Title: Biotin Protein Ligase (bpl-1), Caenorhabditis elegans

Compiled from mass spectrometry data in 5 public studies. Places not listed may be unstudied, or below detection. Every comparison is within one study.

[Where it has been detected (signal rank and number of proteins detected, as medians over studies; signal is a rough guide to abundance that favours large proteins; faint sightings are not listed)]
* whole organism [no. 2000 of 4500 (1 study)]
* whole body [no. 2400 of 5200 (2 studies, 1500 to 3300)]
* whole animal [no. 4200 of 6000 (1 study)]

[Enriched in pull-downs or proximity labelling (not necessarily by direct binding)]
* SUTU-7::TurboID pull-down in maco-1 mutant vs SEC-61.B TurboID control, in streptavidin pull-downs of biotinylated proteins from whole L4/young adult Caenorhabditis elegans MP3 strain: 3-fold (n=3)